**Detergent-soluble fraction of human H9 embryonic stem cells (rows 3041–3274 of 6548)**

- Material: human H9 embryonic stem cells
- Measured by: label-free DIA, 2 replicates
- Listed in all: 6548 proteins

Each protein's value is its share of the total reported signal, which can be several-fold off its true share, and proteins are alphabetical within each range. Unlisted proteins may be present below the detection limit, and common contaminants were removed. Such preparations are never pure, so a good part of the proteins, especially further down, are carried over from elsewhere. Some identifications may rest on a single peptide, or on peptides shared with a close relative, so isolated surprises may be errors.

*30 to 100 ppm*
- AAR2 – Protein AAR2 homolog
- AASDHPPT – L-aminoadipate-semialdehyde dehydrogenase-phosphopantetheinyl transferase
- ABI2 – Abl interactor 2
- ADGRL2 – Adhesion G protein-coupled receptor L2
- AGL – Glycogen debranching enzyme
- AGRN – Agrin
- ALKBH4 – Alpha-ketoglutarate-dependent dioxygenase alkB homolog 4
- ANAPC4 – Anaphase-promoting complex subunit 4
- ANKRD28 – Serine/threonine-protein phosphatase 6 regulatory ankyrin repeat subunit A
- ANKZF1 – tRNA endonuclease ANKZF1
- ARHGEF40 – Rho guanine nucleotide exchange factor 40
- ARHGEF7 – Rho guanine nucleotide exchange factor 7
- ARL6IP4 – ADP-ribosylation factor-like protein 6-interacting protein 4
- ARMT1 – Damage-control phosphatase ARMT1
- ARRB2 – Beta-arrestin-2
- ATP1A3 – Sodium/potassium-transporting ATPase subunit alpha-3
- ATP2C1 – Calcium-transporting ATPase type 2C member 1
- AUP1 – Lipid droplet-regulating VLDL assembly factor AUP1
- BAG3 – BAG family molecular chaperone regulator 3
- BAG5 – BAG family molecular chaperone regulator 5
- BCL2L12 – Bcl-2-like protein 12
- BCR – Breakpoint cluster region protein
- BET1 – BET1 homolog
- BOD1L1 – Biorientation of chromosomes in cell division protein 1-like 1
- BOP1 – Ribosome biogenesis protein BOP1
- BRD3 – Bromodomain-containing protein 3
- BRIX1 – Ribosome biogenesis protein BRX1 homolog
- C1GALT1 – Glycoprotein-N-acetylgalactosamine 3-beta-galactosyltransferase 1
- C6orf132 – Uncharacterized protein C6orf132
- CARMIL1 – F-actin-uncapping protein LRRC16A
- CCDC43 – Coiled-coil domain-containing protein 43
- CDC20 – Cell division cycle protein 20 homolog
- CDK12 – Cyclin-dependent kinase 12
- CDK5RAP1 – Mitochondrial tRNA methylthiotransferase CDK5RAP1
- CDK7 – Cyclin-dependent kinase 7
- CHAF1A – Chromatin assembly factor 1 subunit A
- CHCHD4 – Mitochondrial intermembrane space import and assembly protein 40
- CHD1L – Chromodomain-helicase-DNA-binding protein 1-like
- CIAO2A – Cytosolic iron-sulfur assembly component 2A
- CIP2A – Protein CIP2A
- CLASP1 – CLIP-associating protein 1
- CNOT10 – CCR4-NOT transcription complex subunit 10
- CPNE1 – Copine-1
- CRELD2 – Protein disulfide isomerase CRELD2
- CSRP1 – Cysteine and glycine-rich protein 1
- CUSTOS – Protein CUSTOS
- CYTH2 – Cytohesin-2
- DCAKD – Dephospho-CoA kinase domain-containing protein
- DDAH1 – N(G),N(G)-dimethylarginine dimethylaminohydrolase 1
- DDX31 – ATP-dependent DNA helicase DDX31
- DEGS1 – Sphingolipid delta(4)-desaturase DES1
- DERA – Deoxyribose-phosphate aldolase
- DLG3 – Disks large homolog 3
- DNM1 – Dynamin-1
- DNPH1 – 5-hydroxymethyl-dUMP N-hydrolase
- DPH5 – Diphthine methyl ester synthase
- EARS2 – Nondiscriminating glutamyl-tRNA synthetase EARS2, mitochondrial
- EHMT1 – Histone-lysine N-methyltransferase EHMT1
- ELP1 – Elongator complex protein 1
- ELP2 – Elongator complex protein 2
- ELP3 – Elongator complex protein 3
- ENPP1 – Ectonucleotide pyrophosphatase/phosphodiesterase family member 1
- EPHB4 – Ephrin type-B receptor 4
- ERMP1 – Endoplasmic reticulum metallopeptidase 1
- ETV6 – Transcription factor ETV6
- EXOSC9 – Exosome complex component RRP45
- FAF1 – FAS-associated factor 1
- FAM234A – Protein FAM234A
- FARS2 – Phenylalanine--tRNA ligase, mitochondrial
- FBXO30 – F-box only protein 30
- FBXO7 – F-box only protein 7
- FGFBP3 – Fibroblast growth factor-binding protein 3
- FTO – Alpha-ketoglutarate-dependent dioxygenase FTO
- FUNDC2 – FUN14 domain-containing protein 2
- GATB – Glutamyl-tRNA(Gln) amidotransferase subunit B, mitochondrial
- GCLM – Glutamate--cysteine ligase regulatory subunit
- GEMIN4 – Gem-associated protein 4
- GGA2 – ADP-ribosylation factor-binding protein GGA2
- GINS2 – DNA replication complex GINS protein PSF2
- GIT1 – ARF GTPase-activating protein GIT1
- GMNN – Geminin
- GMPPA – Mannose-1-phosphate guanylyltransferase regulatory subunit alpha
- GNA11 – Guanine nucleotide-binding protein subunit alpha-11
- GNG2 – Guanine nucleotide-binding protein G(I)/G(S)/G(O) subunit gamma-2
- GPN3 – GPN-loop GTPase 3
- GPR89A/GPR89B – Golgi pH regulator A
- GRAMD1A – Protein Aster-A
- GSK3A – Glycogen synthase kinase-3 alpha
- GSK3B – Glycogen synthase kinase-3 beta
- HAX1 – HCLS1-associated protein X-1
- HIF1AN – Hypoxia-inducible factor 1-alpha inhibitor
- HMGA2 – High mobility group protein HMGI-C
- HSDL1 – Inactive hydroxysteroid dehydrogenase-like protein 1
- HSPA13 – Heat shock 70 kDa protein 13
- ICMT – Protein-S-isoprenylcysteine O-methyltransferase
- IMPA2 – Inositol monophosphatase 2
- INTS1 – Integrator complex subunit 1
- INTS13 – Integrator complex subunit 13
- INTS2 – Integrator complex subunit 2
- INTS3 – Integrator complex subunit 3
- JAM3 – Junctional adhesion molecule C
- KCTD14 – BTB/POZ domain-containing protein KCTD14
- KDSR – 3-ketodihydrosphingosine reductase
- KNTC1 – Kinetochore-associated protein 1
- L1CAM – Neural cell adhesion molecule L1
- LANCL2 – LanC-like protein 2
- LSM14A – Protein LSM14 homolog A
- MAP3K2 – Mitogen-activated protein kinase kinase kinase 2
- MCAM – Cell surface glycoprotein MUC18
- MCAT – Malonyl-CoA-acyl carrier protein transacylase, mitochondrial
- MDP1 – Magnesium-dependent phosphatase 1
- MED25 – Mediator of RNA polymerase II transcription subunit 25
- MED4 – Mediator of RNA polymerase II transcription subunit 4
- MEST – Mesoderm-specific transcript homolog protein
- MFAP1 – Microfibrillar-associated protein 1
- MICAL1 – [F-actin]-monooxygenase MICAL1
- MORC2 – ATPase MORC2
- MPDZ – Multiple PDZ domain protein
- MRPL42 – Large ribosomal subunit protein mL42
- MSH3 – DNA mismatch repair protein Msh3
- MSI2 – RNA-binding protein Musashi homolog 2
- MSMO1 – Methylsterol monooxygenase 1
- MT-ND3 – NADH-ubiquinone oxidoreductase chain 3
- MTPAP – Poly(A) RNA polymerase, mitochondrial
- NAPRT – Nicotinate phosphoribosyltransferase
- NAV1 – Neuron navigator 1
- NCK1 – SH2/SH3 adapter protein NCK1
- NCS1 – Neuronal calcium sensor 1
- NDC80 – Kinetochore protein NDC80 homolog
- NDUFA12 – NADH dehydrogenase [ubiquinone] 1 alpha subcomplex subunit 12
- NELFB – Negative elongation factor B
- NFATC2IP – NFATC2-interacting protein
- NIBAN1 – Protein Niban 1
- NOP9 – Nucleolar protein 9
- NRM – Nurim
- NSUN5 – 28S rRNA (cytosine-C(5))-methyltransferase
- NUDT16L1 – Tudor-interacting repair regulator protein
- NUMB – Protein numb homolog
- OSBPL9 – Oxysterol-binding protein-related protein 9
- OSTF1 – Osteoclast-stimulating factor 1
- P3H3 – Prolyl 3-hydroxylase 3
- PAPOLA – Poly(A) polymerase alpha
- PARD3 – Partitioning defective 3 homolog
- PATL1 – Protein PAT1 homolog 1
- PC – Pyruvate carboxylase, mitochondrial
- PCBD1 – Pterin-4-alpha-carbinolamine dehydratase
- PDCD2L – Programmed cell death protein 2-like
- PDK3 – [Pyruvate dehydrogenase (acetyl-transferring)] kinase isozyme 3, mitochondrial
- PDP1 – [Pyruvate dehydrogenase [acetyl-transferring]]-phosphatase 1, mitochondrial
- PDS5B – Sister chromatid cohesion protein PDS5 homolog B
- PEX14 – Peroxisomal membrane protein PEX14
- PHC1 – Polyhomeotic-like protein 1
- PIGK – GPI-anchor transamidase
- PIGS – GPI-anchor transamidase component PIGS
- PIGT – GPI-anchor transamidase component PIGT
- PIK3C2A – Phosphatidylinositol 4-phosphate 3-kinase C2 domain-containing subunit alpha
- PIP5K1A – Phosphatidylinositol 4-phosphate 5-kinase type-1 alpha
- PISD – Phosphatidylserine decarboxylase proenzyme, mitochondrial
- PITRM1 – Presequence protease, mitochondrial
- PLEKHG3 – Pleckstrin homology domain-containing family G member 3
- PLPP2 – Phospholipid phosphatase 2
- PNISR – Arginine/serine-rich protein PNISR
- POLA2 – DNA polymerase alpha subunit B
- POLE2 – DNA polymerase epsilon subunit 2
- POLR2D – DNA-directed RNA polymerase II subunit RPB4
- PPP1R10 – Serine/threonine-protein phosphatase 1 regulatory subunit 10
- PPP1R2 – Protein phosphatase inhibitor 2
- PPP3R1 – Calcineurin subunit B type 1
- PRPSAP1 – Phosphoribosyl pyrophosphate synthase-associated protein 1
- PRUNE1 – Exopolyphosphatase PRUNE1
- PSMG3 – Proteasome assembly chaperone 3
- PSRC1 – Proline/serine-rich coiled-coil protein 1
- PTCD1 – Pentatricopeptide repeat-containing protein 1, mitochondrial
- PTPRF – Receptor-type tyrosine-protein phosphatase F
- PUS7L – Pseudouridylate synthase PUS7L
- QTRT1 – Queuine tRNA-ribosyltransferase catalytic subunit 1
- RAB39A – Ras-related protein Rab-39A
- RABGGTB – Geranylgeranyl transferase type-2 subunit beta
- RAD23A – UV excision repair protein RAD23 homolog A
- RBM10 – RNA-binding protein 10
- RBM38 – RNA-binding protein 38
- RCC1L – RCC1-like G exchanging factor-like protein
- REPS1 – RalBP1-associated Eps domain-containing protein 1
- RIOK2 – Serine/threonine-protein kinase RIO2
- RNF40 – E3 ubiquitin-protein ligase BRE1B
- ROCK1 – Rho-associated protein kinase 1
- SAP30BP – SAP30-binding protein
- SCAF11 – Protein SCAF11
- SDC4 – Syndecan-4
- SGSH – N-sulphoglucosamine sulphohydrolase
- SIX5 – Homeobox protein SIX5
- SKIC8 – Superkiller complex protein 8
- SLC25A29 – Mitochondrial basic amino acids transporter
- SMARCA1 – SWI/SNF-related matrix-associated actin-dependent regulator of chromatin subfamily A member 1
- SMG1 – Serine/threonine-protein kinase SMG1
- SMIM12 – Small integral membrane protein 12
- SORT1 – Sortilin
- SPAG5 – Sperm-associated antigen 5
- SUGP2 – SURP and G-patch domain-containing protein 2
- SYNGR2 – Synaptogyrin-2
- TAF7 – Transcription initiation factor TFIID subunit 7
- TAMM41 – Phosphatidate cytidylyltransferase, mitochondrial
- TBC1D13 – TBC1 domain family member 13
- TBL2 – Transducin beta-like protein 2
- TELO2 – Telomere length regulation protein TEL2 homolog
- TERF1 – Telomeric repeat-binding factor 1
- TES – Testin
- TLE1 – Transducin-like enhancer protein 1
- TMED3 – Transmembrane emp24 domain-containing protein 3
- TMEM115 – Transmembrane protein 115
- TMEM161A – Transmembrane protein 161A
- TMEM70 – Transmembrane protein 70, mitochondrial
- TNPO2 – Transportin-2
- TOP2A – DNA topoisomerase 2-alpha
- TRIM33 – E3 ubiquitin-protein ligase TRIM33
- TRRAP – Transformation/transcription domain-associated protein
- TTI1 – TELO2-interacting protein 1 homolog
- TWSG1 – Twisted gastrulation protein homolog 1
- UBE2L6 – Ubiquitin/ISG15-conjugating enzyme E2 L6
- UBE2Z – Ubiquitin-conjugating enzyme E2 Z
- UBL4A – Ubiquitin-like protein 4A
- UBXN4 – UBX domain-containing protein 4
- UPF3B – Regulator of nonsense transcripts 3B
- UQCC2 – Ubiquinol-cytochrome c reductase complex assembly factor 2
- USP22 – Ubiquitin carboxyl-terminal hydrolase 22
- VAC14 – Protein VAC14 homolog
- VAMP7 – Vesicle-associated membrane protein 7
- VPS13A – Intermembrane lipid transfer protein VPS13A
- XPO4 – Exportin-4
- YIPF5 – Protein YIPF5
- YIPF6 – Protein YIPF6
- ZC3H18 – Zinc finger CCCH domain-containing protein 18
- ZNF512 – Zinc finger protein 512
- ZWILCH – Protein zwilch homolog